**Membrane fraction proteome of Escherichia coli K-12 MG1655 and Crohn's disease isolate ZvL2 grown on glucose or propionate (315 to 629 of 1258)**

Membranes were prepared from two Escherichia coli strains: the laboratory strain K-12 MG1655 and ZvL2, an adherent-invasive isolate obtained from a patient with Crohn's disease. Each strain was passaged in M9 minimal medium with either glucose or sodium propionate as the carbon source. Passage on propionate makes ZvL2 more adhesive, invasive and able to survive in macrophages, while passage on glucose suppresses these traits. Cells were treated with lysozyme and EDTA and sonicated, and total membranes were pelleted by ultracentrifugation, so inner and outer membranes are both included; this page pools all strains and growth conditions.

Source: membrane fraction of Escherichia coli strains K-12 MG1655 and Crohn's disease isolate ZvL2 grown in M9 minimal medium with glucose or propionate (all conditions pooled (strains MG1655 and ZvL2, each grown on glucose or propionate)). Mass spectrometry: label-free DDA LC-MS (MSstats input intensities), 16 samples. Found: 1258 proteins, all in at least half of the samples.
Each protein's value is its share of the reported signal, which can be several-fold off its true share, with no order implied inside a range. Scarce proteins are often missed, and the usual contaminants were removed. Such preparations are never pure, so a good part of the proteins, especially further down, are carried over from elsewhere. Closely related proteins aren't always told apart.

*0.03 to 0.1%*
{"symbol": "aas", "known location": "cell inner membrane"}
{"symbol": "aroP", "known location": "cell inner membrane"}
{"symbol": "artP", "known location": "cell inner membrane"}
{"symbol": "cydD", "known location": "cell inner membrane"}
{"symbol": "degS", "known location": "cell inner membrane"}
{"symbol": "dgkA", "known location": "cell inner membrane"}
{"symbol": "exbB", "known location": "cell inner membrane"}
{"symbol": "fabI", "known location": ""}
{"symbol": "fadD", "known location": "cell membrane"}
{"symbol": "fadJ", "known location": "cytoplasm"}
{"symbol": "focA", "known location": "cell inner membrane"}
{"symbol": "ftsN", "known location": "cell inner membrane"}
{"symbol": "gsiA", "known location": "cell inner membrane"}
{"symbol": "hns", "known location": "cytoplasm and nucleoid"}
{"symbol": "infC", "known location": "cytoplasm"}
{"symbol": "ispG", "known location": ""}
{"symbol": "macA", "known location": "cell inner membrane"}
{"symbol": "mipA", "known location": "cell outer membrane"}
{"symbol": "moaB", "known location": ""}
{"symbol": "mraY", "known location": "cell inner membrane"}
{"symbol": "nhaB", "known location": "cell inner membrane"}
{"symbol": "nlpI", "known location": "cell membrane"}
{"symbol": "nuoA", "known location": "cell inner membrane"}
{"symbol": "pitA", "known location": "cell inner membrane"}
{"symbol": "pmbA", "known location": "cytoplasm"}
{"symbol": "rbsA", "known location": "cell inner membrane"}
{"symbol": "rcsB", "known location": ""}
{"symbol": "rlpA", "known location": "cell membrane"}
{"symbol": "rpoA", "known location": ""}
{"symbol": "rpoC", "known location": ""}
{"symbol": "rraA", "known location": "cytoplasm"}
{"symbol": "rseP", "known location": "cell inner membrane"}
{"symbol": "tamA", "known location": "cell outer membrane"}
{"symbol": "tatA", "known location": "cell inner membrane"}
{"symbol": "tatB", "known location": "cell inner membrane"}
{"symbol": "thiE", "known location": ""}
{"symbol": "trpGD", "known location": ""}
{"symbol": "uspG", "known location": ""}
{"symbol": "yadG", "known location": ""}
{"symbol": "ybaL", "known location": "cell inner membrane"}
{"symbol": "ybjL", "known location": "cell membrane"}
{"symbol": "ychF", "known location": ""}
{"symbol": "yegR", "known location": ""}
{"symbol": "yfeY", "known location": ""}
{"symbol": "yggT", "known location": "cell membrane"}
{"symbol": "yhhA", "known location": ""}
{"symbol": "yjiN", "known location": "cell membrane"}
{"symbol": "ypfJ", "known location": "membrane"}
{"symbol": "yraR", "known location": ""}
{"symbol": "yrfF", "known location": "cell inner membrane"}
{"symbol": "zntA", "known location": "cell inner membrane"}

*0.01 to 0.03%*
{"gene name": "aceB", "known location": "cytoplasm"}
{"gene name": "acnA", "known location": ""}
{"gene name": "add", "known location": ""}
{"gene name": "ahpC", "known location": "cytoplasm"}
{"gene name": "aldA", "known location": ""}
{"gene name": "amiD", "known location": "cell outer membrane"}
{"gene name": "ampE", "known location": "cell inner membrane"}
{"gene name": "argA", "known location": "cytoplasm"}
{"gene name": "argG", "known location": "cytoplasm"}
{"gene name": "aroB", "known location": "cytoplasm"}
{"gene name": "aroF", "known location": ""}
{"gene name": "aroG", "known location": ""}
{"gene name": "aroH", "known location": ""}
{"gene name": "artQ", "known location": "cell inner membrane"}
{"gene name": "asnB", "known location": ""}
{"gene name": "atpB", "known location": "cell inner membrane"}
{"gene name": "barA", "known location": "cell inner membrane"}
{"gene name": "bipA", "known location": "cytoplasm"}
{"gene name": "bsmA", "known location": "cell membrane"}
{"gene name": "btsT", "known location": "cell inner membrane"}
{"gene name": "btuE", "known location": "periplasm"}
{"gene name": "carB", "known location": ""}
{"gene name": "clcA", "known location": "cell inner membrane"}
{"gene name": "clsA", "known location": "cell inner membrane"}
{"gene name": "cobS", "known location": "cell inner membrane"}
{"gene name": "creA", "known location": ""}
{"gene name": "csrD", "known location": "cell membrane"}
{"gene name": "cysA", "known location": "cell inner membrane"}
{"gene name": "cysB", "known location": "cytoplasm"}
{"gene name": "cysI", "known location": ""}
{"gene name": "cysZ", "known location": "cell inner membrane"}
{"gene name": "dacB", "known location": "periplasm"}
{"gene name": "dadA", "known location": "cell inner membrane"}
{"gene name": "darP", "known location": "cytoplasm"}
{"gene name": "dcuA", "known location": "cell inner membrane"}
{"gene name": "dedD", "known location": "cell inner membrane"}
{"gene name": "der", "known location": ""}
{"gene name": "dgcQ", "known location": "cell inner membrane"}
{"gene name": "djlA", "known location": "cell inner membrane"}
{"gene name": "dppD", "known location": "cell inner membrane"}
{"gene name": "emrA", "known location": "cell inner membrane"}
{"gene name": "entC", "known location": ""}
{"gene name": "entE", "known location": "membrane"}
{"gene name": "envC", "known location": "periplasm"}
{"gene name": "envZ", "known location": "cell inner membrane"}
{"gene name": "eptC", "known location": "cell inner membrane"}
{"gene name": "exbD", "known location": "cell inner membrane"}
{"gene name": "fabG", "known location": ""}
{"gene name": "fabZ", "known location": "cytoplasm"}
{"gene name": "fadB", "known location": ""}
{"gene name": "fadI", "known location": "cytoplasm"}
{"gene name": "fbaB", "known location": "cytoplasm"}
{"gene name": "fecA", "known location": "cell outer membrane"}
{"gene name": "fepC", "known location": "cell inner membrane"}
{"gene name": "fetB", "known location": "cell inner membrane"}
{"gene name": "fhuC", "known location": "cell inner membrane"}
{"gene name": "frdA", "known location": "cell inner membrane"}
{"gene name": "frdB", "known location": "cell inner membrane"}
{"gene name": "fumA", "known location": ""}
{"gene name": "fxsA", "known location": "cell inner membrane"}
{"gene name": "galU", "known location": ""}
{"gene name": "gatA", "known location": "cytoplasm"}
{"gene name": "gatZ", "known location": ""}
{"gene name": "glnA", "known location": "cytoplasm"}
{"gene name": "glpD", "known location": "cytoplasm"}
{"gene name": "gltA", "known location": ""}
{"gene name": "gltJ", "known location": "cell inner membrane"}
{"gene name": "gltL", "known location": "cell inner membrane"}
{"gene name": "glyQ", "known location": "cytoplasm"}
{"gene name": "glyS", "known location": "cytoplasm"}
{"gene name": "gnsB", "known location": ""}
{"gene name": "gntT", "known location": "cell inner membrane"}
{"gene name": "gpmA", "known location": ""}
{"gene name": "grcA", "known location": ""}
{"gene name": "gsiC", "known location": "cell inner membrane"}
{"gene name": "gyrB", "known location": "cytoplasm"}
{"gene name": "hemG", "known location": "cell inner membrane"}
{"gene name": "hflD", "known location": "cytoplasm and cell inner membrane"}
{"gene name": "hisG", "known location": "cytoplasm"}
{"gene name": "hisM", "known location": "cell inner membrane"}
{"gene name": "hldD", "known location": ""}
{"gene name": "hldE", "known location": ""}
{"gene name": "hupB", "known location": ""}
{"gene name": "ilvC", "known location": "cytoplasm"}
{"gene name": "ilvD", "known location": ""}
{"gene name": "kdpD", "known location": "cell inner membrane"}
{"gene name": "kefC", "known location": "cell inner membrane"}
{"gene name": "lapB", "known location": "cell inner membrane"}
{"gene name": "lepA", "known location": "cell inner membrane"}
{"gene name": "leuA", "known location": "cytoplasm"}
{"gene name": "lhgD", "known location": "cell inner membrane"}
{"gene name": "livJ", "known location": "periplasm"}
{"gene name": "livM", "known location": "cell inner membrane"}
{"gene name": "lnt", "known location": "cell inner membrane"}
{"gene name": "lolC", "known location": "cell inner membrane"}
{"gene name": "lon", "known location": "cytoplasm"}
{"gene name": "lpxC", "known location": ""}
{"gene name": "lpxM", "known location": "cell inner membrane"}
{"gene name": "lrp", "known location": ""}
{"gene name": "lysP", "known location": "cell inner membrane"}
{"gene name": "malK", "known location": "cell inner membrane"}
{"gene name": "manY", "known location": "cell inner membrane"}
{"gene name": "mdh", "known location": ""}
{"gene name": "mdtA", "known location": "cell inner membrane"}
{"gene name": "mdtK", "known location": "cell inner membrane"}
{"gene name": "metF", "known location": ""}
{"gene name": "metK", "known location": "cytoplasm"}
{"gene name": "mgtA", "known location": "cell inner membrane"}
{"gene name": "mlaC", "known location": "periplasm"}
{"gene name": "mlaE", "known location": "cell inner membrane"}
{"gene name": "mliC", "known location": "cell outer membrane"}
{"gene name": "mltB", "known location": "cell outer membrane"}
{"gene name": "mltG", "known location": "cell inner membrane"}
{"gene name": "mntH", "known location": "cell inner membrane"}
{"gene name": "modA", "known location": "periplasm"}
{"gene name": "mreC", "known location": "cell inner membrane"}
{"gene name": "mscM", "known location": "cell inner membrane"}
{"gene name": "mug", "known location": "cytoplasm"}
{"gene name": "nfrA", "known location": "cell outer membrane"}
{"gene name": "nuoE", "known location": ""}
{"gene name": "nuoL", "known location": "cell inner membrane"}
{"gene name": "ompR", "known location": "cytoplasm"}
{"gene name": "oppA", "known location": "periplasm"}
{"gene name": "oppF", "known location": "cell inner membrane"}
{"gene name": "otsA", "known location": ""}
{"gene name": "paeA", "known location": "cell inner membrane"}
{"gene name": "pdeB", "known location": "cell inner membrane"}
{"gene name": "pdeK", "known location": "cell membrane"}
{"gene name": "pdxH", "known location": ""}
{"gene name": "pgk", "known location": "cytoplasm"}
{"gene name": "phoQ", "known location": "cell inner membrane"}
{"gene name": "ppc", "known location": ""}
{"gene name": "pqiC", "known location": "cell outer membrane"}
{"gene name": "proC", "known location": "cytoplasm"}
{"gene name": "prpE", "known location": ""}
{"gene name": "pspA", "known location": "cytoplasm and cell inner membrane"}
{"gene name": "pssA", "known location": "cytoplasm and cell inner membrane"}
{"gene name": "pta", "known location": "cytoplasm"}
{"gene name": "purA", "known location": "cytoplasm"}
{"gene name": "purC", "known location": ""}
{"gene name": "purL", "known location": "cytoplasm"}
{"gene name": "purM", "known location": "cytoplasm"}
{"gene name": "pykF", "known location": ""}
{"gene name": "pyrG", "known location": "cytoplasm"}
{"gene name": "radA", "known location": ""}
{"gene name": "rcsC", "known location": "cell inner membrane"}
{"gene name": "rhlB", "known location": "cytoplasm"}
{"gene name": "ribC", "known location": ""}
{"gene name": "rluB", "known location": ""}
{"gene name": "rnr", "known location": "cytoplasm"}
{"gene name": "rpmJ", "known location": ""}
{"gene name": "rpoE", "known location": "cytoplasm"}
{"gene name": "rpsR", "known location": ""}
{"gene name": "sapD", "known location": "cell inner membrane"}
{"gene name": "sdhD", "known location": "cell inner membrane"}
{"gene name": "secA", "known location": "cell inner membrane and cytoplasm"}
{"gene name": "sppA", "known location": "cell inner membrane"}
{"gene name": "sra", "known location": "cytoplasm"}
{"gene name": "srmB", "known location": "cytoplasm"}
{"gene name": "sucA", "known location": ""}
{"gene name": "sufB", "known location": ""}
{"gene name": "talA", "known location": "cytoplasm"}
{"gene name": "tcyL", "known location": "cell inner membrane"}
{"gene name": "thiD", "known location": ""}
{"gene name": "thiF", "known location": ""}
{"gene name": "tmaR", "known location": "cytoplasm"}
{"gene name": "tolR", "known location": "cell inner membrane"}
{"gene name": "trkA", "known location": "cell inner membrane"}
{"gene name": "trpA", "known location": ""}
{"gene name": "trpC", "known location": ""}
{"gene name": "tsf", "known location": "cytoplasm"}
{"gene name": "ubiE", "known location": "cytoplasm"}
{"gene name": "ubiF", "known location": "cytoplasm"}
{"gene name": "uspE", "known location": "cytoplasm"}
{"gene name": "waaA", "known location": "cell inner membrane"}
{"gene name": "wbbI", "known location": "cytoplasm"}
{"gene name": "wbbK", "known location": "cell inner membrane"}
{"gene name": "wecA", "known location": "cell inner membrane"}
{"gene name": "wrbA", "known location": ""}
{"gene name": "xthA", "known location": ""}
{"gene name": "yahF", "known location": ""}
{"gene name": "yaiW", "known location": ""}
{"gene name": "ybbJ", "known location": "cell inner membrane"}
{"gene name": "ybbO", "known location": ""}
{"gene name": "ybbP", "known location": "cell membrane"}
{"gene name": "ybdG", "known location": "cell inner membrane"}
{"gene name": "ybeL", "known location": ""}
{"gene name": "ybiO", "known location": "cell inner membrane"}
{"gene name": "ybjT", "known location": "cell inner membrane"}
{"gene name": "yccF", "known location": "cell inner membrane"}
{"gene name": "yceB", "known location": "cell membrane"}
{"gene name": "yciO", "known location": ""}
{"gene name": "ydcF", "known location": ""}
{"gene name": "ydcT", "known location": ""}
{"gene name": "yeaH", "known location": ""}
{"gene name": "yedE", "known location": "cell inner membrane"}
{"gene name": "yedI", "known location": "cell inner membrane"}
{"gene name": "yegH", "known location": "cell membrane"}
{"gene name": "yejM", "known location": "cell inner membrane"}
{"gene name": "yfdC", "known location": "cell inner membrane"}
{"gene name": "yfhG", "known location": ""}
{"gene name": "ygaP", "known location": "cell inner membrane"}
{"gene name": "yggL", "known location": ""}
{"gene name": "ygiB", "known location": ""}
{"gene name": "yhbY", "known location": "cytoplasm"}
{"gene name": "yhdP", "known location": "cell inner membrane"}
{"gene name": "yhhM", "known location": ""}
{"gene name": "yhjD", "known location": "cell inner membrane"}
{"gene name": "yibT", "known location": ""}
{"gene name": "yidE", "known location": "cell membrane"}
{"gene name": "yidQ", "known location": ""}
{"gene name": "yjiA", "known location": ""}
{"gene name": "ynhG", "known location": "periplasm"}
{"gene name": "ypfN", "known location": "cell membrane"}
{"gene name": "yqjK", "known location": ""}
{"gene name": "ytfR", "known location": "cell inner membrane"}
{"gene name": "zntB", "known location": "cell inner membrane"}

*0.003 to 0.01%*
{"gene name": "aldB", "known location": ""}
{"gene name": "aspC", "known location": "cytoplasm"}
{"gene name": "baeS", "known location": "cell inner membrane"}
{"gene name": "clpX", "known location": ""}
{"gene name": "cra", "known location": ""}
{"gene name": "cvrA", "known location": "cell inner membrane"}
{"gene name": "deoB", "known location": "cytoplasm"}
{"gene name": "dnaA", "known location": "cytoplasm and nucleoid"}
{"gene name": "dsbD", "known location": "cell inner membrane"}
{"gene name": "entA", "known location": ""}
{"gene name": "fbp", "known location": "cytoplasm"}
{"gene name": "fes", "known location": "cytoplasm"}
{"gene name": "ffh", "known location": "cytoplasm"}
{"gene name": "glyA", "known location": "cytoplasm"}
{"gene name": "helD", "known location": ""}
{"gene name": "htpX", "known location": "cell inner membrane"}
{"gene name": "ilvA", "known location": ""}
{"gene name": "lamB", "known location": "cell outer membrane"}
{"gene name": "lptC", "known location": "cell inner membrane"}
{"gene name": "lpxL", "known location": "cell inner membrane"}
{"gene name": "lysC", "known location": ""}
{"gene name": "map", "known location": ""}
{"gene name": "mlc", "known location": "cytoplasm"}
{"gene name": "mutL", "known location": ""}
{"gene name": "nrdE", "known location": ""}
{"gene name": "oppD", "known location": "cell inner membrane"}
{"gene name": "pdxI", "known location": ""}
{"gene name": "pgpC", "known location": "cell inner membrane"}
{"gene name": "plsY", "known location": "cell inner membrane"}
{"gene name": "potB", "known location": "cell inner membrane"}
{"gene name": "prc", "known location": "cell inner membrane"}
{"gene name": "prmB", "known location": ""}
{"gene name": "pspC", "known location": "cell inner membrane"}
{"gene name": "rbbA", "known location": "cell inner membrane"}
{"gene name": "rpoD", "known location": "cytoplasm"}
{"gene name": "ssb", "known location": ""}
{"gene name": "sufC", "known location": "cytoplasm"}
{"gene name": "tcyN", "known location": "cell inner membrane"}
{"gene name": "tig", "known location": "cytoplasm"}
{"gene name": "tyrA", "known location": "cytoplasm"}
{"gene name": "ubiB", "known location": "cell inner membrane"}
{"gene name": "ugpC", "known location": "cell inner membrane"}
{"gene name": "waaP", "known location": ""}
{"gene name": "ybaT", "known location": "cell inner membrane"}
{"gene name": "ydbH", "known location": "cell inner membrane"}
{"gene name": "ydcJ", "known location": ""}
{"gene name": "ynbE", "known location": "cell outer membrane"}